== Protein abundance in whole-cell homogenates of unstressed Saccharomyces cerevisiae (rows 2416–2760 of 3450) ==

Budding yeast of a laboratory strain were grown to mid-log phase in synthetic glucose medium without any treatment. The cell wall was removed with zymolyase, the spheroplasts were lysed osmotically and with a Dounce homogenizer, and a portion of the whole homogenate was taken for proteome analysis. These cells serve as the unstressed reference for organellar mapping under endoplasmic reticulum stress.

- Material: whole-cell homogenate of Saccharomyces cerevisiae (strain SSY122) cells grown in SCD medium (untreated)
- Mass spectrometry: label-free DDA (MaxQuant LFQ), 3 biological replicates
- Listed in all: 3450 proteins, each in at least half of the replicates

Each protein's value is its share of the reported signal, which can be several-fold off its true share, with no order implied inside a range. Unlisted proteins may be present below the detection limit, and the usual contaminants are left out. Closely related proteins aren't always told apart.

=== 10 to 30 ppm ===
- ACF2 [Q12168]
- ADD37 [Q03233]
- AFG1 [P32317]
- AIM18 [P38884]
- AIM36 [Q03798]
- ALT2 [P52892]
- ANR2 [P36090]
- APL1 [P27351]
- APM4 [Q99186]
- APS1 [P35181]
- ASG1 [P40467]
- ASK1 [P35734]
- AST2 [P39945]
- ATG44 [Q2V2P4]
- AVT3 [P36062]
- BCK2 [P33306]
- BCS1 [P32839]
- BEM4 [P39011]
- BET1 [P22804]
- BET4 [Q00618]
- BMT6 [Q12291]
- BNA5 [Q05979]
- BOL1 [Q3E793]
- BPT1 [P14772]
- BST1 [P43571]
- BUD14 [P27637]
- BUD17 [P53727]
- BUL2 [Q03758]
- BUR2 [Q05949]
- CAB4 [P53332]
- CBP2 [P03874]
- CDC31 [P06704]
- CDC4 [P07834]
- CDC50 [P25656]
- CDC7 [P06243]
- CDC8 [P00572]
- CDC9 [P04819]
- CDD1 [Q06549]
- CNA1 [P23287]
- COG7 [P53195]
- COG8 [Q04632]
- CSC1 [Q06538]
- CYR1 [P08678]
- DAS2 [Q12084]
- DBF2 [P22204]
- DDI1 [P40087]
- DEG1 [P31115]
- DFG5 [Q05031]
- DFR1 [P07807]
- DHR2 [P36009]
- DIB1 [Q06819]
- DID4 [P36108]
- DIE2 [P50076]
- DMA2 [P53924]
- DNF2 [Q12675]
- DPH6 [Q12429]
- DRN1 [P53255]
- DSD1 [P53095]
- DSL1 [P53847]
- DUR1,2 [P32528]
- ECM19 [Q06011]
- ECM31 [P38122]
- ELO1 [P39540]
- ERP3 [Q12403]
- ERP5 [P38819]
- ERV2 [Q12284]
- EXO70 [P19658]
- EXO84 [P38261]
- FAL1 [Q12099]
- FAU1 [P40099]
- FCP1 [Q03254]
- FHL1 [P39521]
- FIS1 [P40515]
- FKH1 [P40466]
- FMC1 [P40491]
- FMP27 [Q06179]
- FMP42 [Q04991]
- FSH2 [Q05015]
- FSH3 [Q99369]
- FUN14 [P18411]
- GAL83 [Q04739]
- GCG1 [P32656]
- GDE1 [Q02979]
- GDT1 [P38301]
- GEF1 [P37020]
- GFD1 [Q04839]
- GIP4 [P39732]
- GNT1 [Q12096]
- GON7 [P46984]
- GOR1 [P53839]
- GPI10 [P30777]
- GPI8 [P49018]
- GPN2 [Q08726]
- GPX2 [P38143]
- GSH1 [P32477]
- GTT3 [P39996]
- GUP1 [P53154]
- GUT2 [P32191]
- HDA2 [Q06629]
- HEM14 [P40012]
- HEM4 [P06174]
- HIS2 [P38635]
- HNT2 [P49775]
- HOS3 [Q02959]
- HSE1 [P38753]
- HSM3 [P38348]
- HSP42 [Q12329]
- HTL1 [Q9URQ5]
- HXT4 [P32467]
- IBA57 [P47158]
- ICE2 [P40499]
- IES6 [P32617]
- IFM1 [P25038]
- IGO1 [P53897]
- IML1 [P47170]
- IML2 [P47031]
- INP52 [P50942]
- INP54 [Q08227]
- IOC3 [P43596]
- IOC4 [Q04213]
- IRC21 [Q04772]
- IRC25 [Q07951]
- ISU2 [Q12056]
- ITC1 [P53125]
- IVY1 [Q04934]
- IZH1 [Q03419]
- JAC1 [P53193]
- KEI1 [Q06346]
- KIN1 [P13185]
- KTR4 [P38131]
- LAS17 [Q12446]
- LGE1 [Q02796]
- LIP2 [Q06005]
- LSM7 [P53905]
- MAF1 [P41910]
- MAK3 [Q03503]
- MED11 [Q99278]
- MGR1 [P25573]
- MGR3 [Q04472]
- MIC10 [Q96VH5]
- MLP2 [P40457]
- MNR2 [P35724]
- MOB2 [P43563]
- MOT3 [P54785]
- MPC1 [P53157]
- MRH4 [P53166]
- MRP2 [P10663]
- MRPL10 [P36520]
- MRPL27 [P36526]
- MRPL28 [P36527]
- MRPS16 [Q02608]
- MRX12 [P47084]
- MSH1 [P25846]
- MSH6 [Q03834]
- MSI1 [P13712]
- MSO1 [P53604]
- MTF1 [P14908]
- MTO1 [P53070]
- MVP1 [P40959]
- MYO3 [P36006]
- MYO4 [P32492]
- NAB6 [Q03735]
- NAM2 [P11325]
- NBP35 [P52920]
- NCA2 [Q12374]
- NCS6 [P53088]
- NGL2 [Q03264]
- NMA2 [P53204]
- NMD4 [Q12129]
- NPP1 [P25353]
- NST1 [P53935]
- NTH1 [P32356]
- NUF2 [P33895]
- OCA2 [P53949]
- PAP2 [P53632]
- PBN1 [P25580]
- PDS5 [Q04264]
- PET112 [P33893]
- PHO81 [P17442]
- PIK1 [P39104]
- PLP1 [Q04004]
- POF1 [P25576]
- POL3 [P15436]
- POP1 [P41812]
- POP5 [P28005]
- POP7 [P38291]
- PPN1 [Q04119]
- PPS1 [P38148]
- PRI2 [P20457]
- PRP21 [P32524]
- PTC4 [P38089]
- PTI1 [P39927]
- RAM1 [P22007]
- RAM2 [P29703]
- RBS1 [Q05672]
- RDH54 [P38086]
- RDS2 [P19541]
- RDS3 [Q06835]
- REF2 [P42073]
- RGC1 [Q06108]
- RGD1 [P38339]
- RGD2 [P43556]
- RHB1 [P25378]
- RKM1 [Q08961]
- RMD8 [P43620]
- RNA15 [P25299]
- ROT1 [Q03691]
- RPC25 [P35718]
- RPM2 [Q02773]
- RRD2 [Q12461]
- RSC1 [P53236]
- RSC30 [P38781]
- RTT107 [P38850]
- RUP1 [Q12242]
- SAC7 [P17121]
- SCO2 [P38072]
- SDC1 [Q03323]
- SDH4 [P37298]
- SDH5 [Q08230]
- SDH7 [Q04401]
- SDT1 [P53078]
- SEC39 [Q12745]
- SEC5 [P89102]
- SFK1 [P35735]
- SGF73 [P53165]
- SGT1 [Q08446]
- SHQ1 [P40486]
- SIL1 [Q08199]
- SIM1 [P40472]
- SIN4 [P32259]
- SIR2 [P06700]
- SIS2 [P36024]
- SIW14 [P53965]
- SKG6 [P32900]
- SKN7 [P38889]
- SKT5 [P34226]
- SKY1 [Q03656]
- SLK19 [Q08581]
- SMM1 [P53720]
- SMX2 [P40204]
- SMY1 [P32364]
- SNU114 [P36048]
- SPC1 [P46965]
- SPC42 [P36094]
- SPE1 [P08432]
- SRB5 [P32585]
- SRB6 [P32570]
- SRC1 [Q03707]
- SRN2 [Q99176]
- SRO7 [Q12038]
- SRY1 [P36007]
- SSF2 [Q12153]
- SSL1 [Q04673]
- SSL2 [Q00578]
- STE14 [P32584]
- STF2 [P16965]
- STR2 [P47164]
- SUC2 [P00724]
- SWH1 [P35845]
- SWI6 [P09959]
- SYG1 [P40528]
- TAF1 [P46677]
- TAF10 [Q12030]
- TAH18 [Q12181]
- TAP42 [Q04372]
- TAZ1 [Q06510]
- TBF1 [Q02457]
- TCA17 [P32613]
- TES1 [P41903]
- TFB3 [Q03290]
- TIM12 [P32830]
- TIM18 [Q08749]
- TIP20 [P33891]
- TLG2 [Q08144]
- TOP1 [P04786]
- TPK2 [P06245]
- TPK3 [P05986]
- TPO2 [P53283]
- TPT1 [Q12272]
- TRS31 [Q03337]
- TRS33 [Q99394]
- TSC3 [Q3E790]
- TY1B-JR2 [P47100]
- TY1B-PL/TY1B-LR2 [Q12414]
- TY2B-LR1 [P0C2J3]
- UBP11 [P36026]
- UBP12 [P39538]
- UBP15 [P50101]
- UBR1 [P19812]
- UBX5 [Q06682]
- UFE1 [P41834]
- UGO1 [Q03327]
- URH1 [Q04179]
- USA1 [Q03714]
- VAC14 [Q06708]
- VAM3 [Q12241]
- VHT1 [P53241]
- VID27 [P40157]
- VMS1 [Q04311]
- VPH2 [P32341]
- VPS24 [P36095]
- VPS33 [P20795]
- VPS52 [P39904]
- VPS53 [P47061]
- VPS54 [Q12071]
- VPS64 [Q03944]
- VPS9 [P54787]
- VSB1 [P53273]
- WHI3 [P34761]
- YBP2 [P53169]
- YBR056W [P38081]
- YCH1 [P42937]
- YCL012C [Q8J0M4]
- YDL144C [Q07589]
- YDR286C [Q05530]
- YDR391C [Q04170]
- YEH2 [Q07950]
- YEL043W [P32618]
- YER034W [P40022]
- YER152C [P10356]
- YGL140C [P53120]
- YGL159W [P53110]
- YGR017W [P53210]
- YGR250C [P53316]
- YGR283C [P53336]
- YHR045W [P38775]
- YJL016W [P47072]
- YLR363W-A [Q3E747]
- YLR407W [Q06070]
- YML082W [Q04533]
- YML131W [Q03102]
- YMR209C [Q03648]
- YMR265C [Q03508]
- YNL115C [P53925]
- YNL320W [P42840]
- YOL107W [Q12239]
- YPR127W [Q06494]
- YPT10 [P38146]
- YRB30 [P53107]
- YRF1-6/YRF1-7/YRF1-3/… [P53819]
- YSH1 [Q06224]
- YSP2 [Q06681]
- YTA6 [P40328]
- ZRT1 [P32804]
- ZTA1 [P38230]